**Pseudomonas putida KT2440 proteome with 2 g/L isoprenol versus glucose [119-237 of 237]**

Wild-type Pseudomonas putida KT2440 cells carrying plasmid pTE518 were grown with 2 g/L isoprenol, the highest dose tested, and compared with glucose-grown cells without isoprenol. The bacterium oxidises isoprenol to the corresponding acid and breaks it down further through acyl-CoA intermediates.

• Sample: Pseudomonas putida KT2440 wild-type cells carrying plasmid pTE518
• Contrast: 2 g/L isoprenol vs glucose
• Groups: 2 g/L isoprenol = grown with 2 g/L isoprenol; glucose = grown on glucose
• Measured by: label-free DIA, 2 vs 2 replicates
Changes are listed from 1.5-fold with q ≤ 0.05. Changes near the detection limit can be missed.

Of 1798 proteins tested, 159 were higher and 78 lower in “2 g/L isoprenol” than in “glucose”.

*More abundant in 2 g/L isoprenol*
• PP_2019 Membrane protein, putative  3.3×, 2/2 agree
• flhF Flagellar biosynthetic protein FlhF  3.3×, 2/2 agree
• PP_3127 Exopolysaccharide transport protein, putative  3.3×, 2/2 agree
• PP_0308 Dipeptidase, putative  3.2×, 2/2 agree
• PP_3441 Uncharacterized protein  3.1×, 2/2 agree
• PP_1894 Glutathione S-transferase family protein  3.1×, 2/2 agree
• PP_0411 General amino acid ABC transporter, ATP-binding protein  3.1×, 2/2 agree
• PP_3622 Isoquinoline 1-oxidoreductase, beta subunit, putative  3×, 2/2 agree
• mgtB Magnesium-translocating P-type ATPase  3×, 2/2 agree
• PP_0103 Cytochrome c oxidase subunit 2  2.9×, 2/2 agree
• PP_3361 Aminotransferase, class III  2.9×, 2/2 agree
• PP_0743 Conserved protein with NAD(P)-binding Rossmann-fold domain  2.9×, 2/2 agree
• PP_0085 DUF883 domain-containing protein  2.8×, 2/2 agree
• PP_0574 DNA-binding response regulator, LuxR family  2.8×, 2/2 agree
• bkdB 2-oxoisovalerate dehydrogenase, lipoamide acyltransferase component  2.7×, 2/2 agree
• pqqC Pyrroloquinoline-quinone synthase  2.6×, 2/2 agree
• PP_0357 ACT domain protein  2.6×, 2/2 agree
• hemH Ferrochelatase  2.5×, 2/2 agree
• PP_2132 Universal stress protein  2.5×, 2/2 agree
• PP_3922 SohB protein, peptidase U7 family  2.4×, 2/2 agree
• phaA Poly(3-hydroxyalkanoate) polymerase 2  2.4×, 2/2 agree
• PP_1659 Cytochrome C  2.3×, 2/2 agree
• rpsS Small ribosomal subunit protein uS19  2.3×, 2/2 agree
• PP_1661 Dehydrogenase subunit, putative  2.3×, 2/2 agree
• lldD L-lactate dehydrogenase  2.3×, 2/2 agree
• clpA ATP-dependent Clp protease, ATP-binding subunit ClpA  2.2×, 2/2 agree
• PP_3134 Conserved domain protein  2.2×, 2/2 agree
• mmsB 3-hydroxyisobutyrate dehydrogenase  2.2×, 2/2 agree
• prc Tail-specific protease prc  2.2×, 2/2 agree
• zapE Cell division protein ZapE  2.1×, 2/2 agree
• csuC Type 1 pili usher pathway chaperone CsuC  2.1×, 2/2 agree
• ttgA Probable efflux pump periplasmic linker TtgA  2.1×, 2/2 agree
• PP_0168 Surface adhesion protein, putative  2.1×, 2/2 agree
• PP_4268 Nucleoid-associated protein PP_4268  2.1×, 2/2 agree
• engB Probable GTP-binding protein EngB  2.1×, 2/2 agree
• tolC Agglutination protein  2×, 2/2 agree
• ttgC Probable efflux pump outer membrane protein TtgC  2×, 2/2 agree
• PP_0797 DUF2383 domain-containing protein  2×, 2/2 agree
• mmsA-2 Methylmalonate semialdehyde dehydrogenase  2×, 2/2 agree
• PP_1616 D-isomer specific 2-hydroxyacid dehydrogenase family protein  2×, 2/2 agree
• aapJ General amino acid ABC transporter, periplasmic binding protein  2×, 2/2 agree
• PP_1230 DUF945 domain-containing protein  1.9×, 2/2 agree
• PP_0550 NAD(P)-binding domain-containing protein  1.9×, 2/2 agree
• PP_3135 Glycosyl transferase, putative  1.9×, 2/2 agree
• fleN Site-determining protein  1.9×, 2/2 agree
• dapF Diaminopimelate epimerase  1.9×, 2/2 agree
• PP_4034 N-carbamoyl-beta-alanine amidohydrolase, putative  1.9×, 2/2 agree
• PP_0382 Carbon-nitrogen hydrolase family protein  1.9×, 2/2 agree
• mvaB Hydroxymethylglutaryl-CoA lyase  1.9×, 2/2 agree
• PP_0296 Glycine betaine/L-proline ABC transporter, periplasmic binding protein  1.9×, 2/2 agree
• sdhB Succinate dehydrogenase, iron-sulfur protein  1.8×, 2/2 agree
• PP_0127 Thiol:disulfide interchange protein  1.8×, 2/2 agree
• nadC Nicotinate-nucleotide pyrophosphorylase  1.8×, 2/2 agree
• hslV ATP-dependent protease subunit HslV  1.8×, 2/2 agree
• glgE Alpha-1,4-glucan:maltose-1-phosphate maltosyltransferase  1.8×, 2/2 agree
• leuC 3-isopropylmalate dehydratase large subunit  1.8×, 2/2 agree
• PP_1486 Polyamine ABC transporter, periplasmic polyamine-binding protein  1.7×, 2/2 agree
• PP_1392 NAD-binding protein, putative  1.7×, 2/2 agree
• PP_0321 L-threonine aldolase  1.7×, 2/2 agree
• hpd 4-hydroxyphenylpyruvate dioxygenase  1.7×, 2/2 agree
• pfrA Transcriptional regulator PfrA  1.7×, 2/2 agree
• PP_3491 Enoly-coenzyme A hydratase/isomerase family protein  1.7×, 2/2 agree
• PP_1122 OmpA family protein  1.7×, 2/2 agree
• hupA DNA-binding protein HU-alpha  1.7×, 2/2 agree
• fadB Fatty acid oxidation complex subunit alpha  1.7×, 2/2 agree
• PP_4521 Aerotaxis receptor, putative  1.7×, 2/2 agree
• ftsH ATP-dependent zinc metalloprotease FtsH  1.7×, 2/2 agree
• cysB Transcriptional regulator CysB  1.7×, 2/2 agree
• PP_1686 Glutathione peroxidase  1.7×, 2/2 agree
• PP_4364 Anti-sigma F factor antagonist, putative  1.7×, 2/2 agree
• PP_0596 Beta-alanine--pyruvate transaminase  1.6×, 2/2 agree
• fadB1x Enoyl-CoA hydratase/isomerase FadB1x  1.6×, 2/2 agree
• ydiJ D-2-hydroxyglutarate dehydrogenase  1.6×, 2/2 agree
• PP_1412 Enoyl-CoA hydratase/isomerase family protein  1.6×, 2/2 agree
• ppk Polyphosphate kinase  1.6×, 2/2 agree
• PP_3128 Exopolysaccharide biosynthesis/transport protein, putative  1.6×, 2/2 agree
• rpsK Small ribosomal subunit protein uS11  1.6×, 2/2 agree
• PP_0855 Ancillary SecYEG translocon subunit  1.6×, 2/2 agree
• PP_0806 Surface adhesion protein, putative  1.6×, 2/2 agree
• amtB Ammonium transporter  1.6×, 2/2 agree
• PP_4203 Electron transfer flavoprotein-ubiquinone oxidoreductase, putative  1.6×, 2/2 agree
• PP_4841 Branched-chain amino acid ABC transporter, periplasmic amino acid-binding protein, putative  1.5×, 2/2 agree
• ansB Glutaminase-asparaginase  1.5×, 2/2 agree
• mcpQ Methyl-accepting chemotaxis protein McpQ  1.5×, 2/2 agree

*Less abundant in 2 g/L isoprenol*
• proC-1 Pyrroline-5-carboxylate reductase  2.1×, 2/2 agree
• PP_2685 Peptidase  2.1×, 2/2 agree
• PP_5077 SPOR domain-containing protein  2.1×, 2/2 agree
• PP_4012 Isocitrate dehydrogenase, NADP-dependent, monomeric-type  2.1×, 2/2 agree
• cspD Cold-shock protein CspD  2.1×, 2/2 agree
• PP_4931 FAD dependent oxidoreductase domain-containing protein  2.1×, 2/2 agree
• PP_0768 Response regulator/TPR domain protein  2×, 2/2 agree
• PP_3288 Universal stress protein family  2×, 2/2 agree
• parB Probable chromosome-partitioning protein ParB  2×, 2/2 agree
• PP_2036 Dihydrodipicolinate synthase, putative  2×, 2/2 agree
• PP_4870 Azurin  2×, 2/2 agree
• kguD 2-ketogluconate 6-phosphate reductase  1.9×, 2/2 agree
• lpxA Acyl-[acyl-carrier-protein]--UDP-N-acetylglucosamine O-acyltransferase  1.9×, 2/2 agree
• PP_1098 ATP-binding protein, Mrp/Nbp35 family  1.9×, 2/2 agree
• PP_4051 Malto-oligosyltrehalose trehalohydrolase  1.8×, 2/2 agree
• selB Selenocysteine-specific translation elongation factor  1.8×, 2/2 agree
• PP_2648 Universal stress protein family  1.8×, 2/2 agree
• PP_3787 Beta-ketoacyl-[acyl-carrier-protein] synthase III N-terminal domain-containing protein  1.8×, 2/2 agree
• PP_4053 Glycosyl hydrolase, putative  1.8×, 2/2 agree
• PP_0545 Aldehyde dehydrogenase family protein  1.7×, 2/2 agree
• PP_4633 SMc04008-like domain-containing protein  1.7×, 2/2 agree
• PP_5182 Aminotransferase, class III  1.7×, 2/2 agree
• hsdR Type I restriction-modification system, R subunit  1.6×, 2/2 agree
• PP_1588 Aminotransferase, class I  1.6×, 2/2 agree
• PP_3839 Alcohol dehydrogenase, zinc-containing  1.6×, 2/2 agree
• PP_5295 YicC family protein  1.6×, 2/2 agree
• amn AMP nucleosidase  1.6×, 2/2 agree
• cysD Sulfate adenylyltransferase subunit 2  1.6×, 2/2 agree
• rmlA Glucose-1-phosphate thymidylyltransferase  1.6×, 2/2 agree
• PP_4448 Helicase HerA central domain-containing protein  1.6×, 2/2 agree
• purK N5-carboxyaminoimidazole ribonucleotide synthase  1.5×, 2/2 agree
• PP_0183 Glutathione S-transferase family protein  1.5×, 2/2 agree
• PP_0913 Imelysin-like domain-containing protein  1.5×, 2/2 agree
• trpB Tryptophan synthase beta chain  1.5×, 2/2 agree
• maeB Malic enzyme  1.5×, 2/2 agree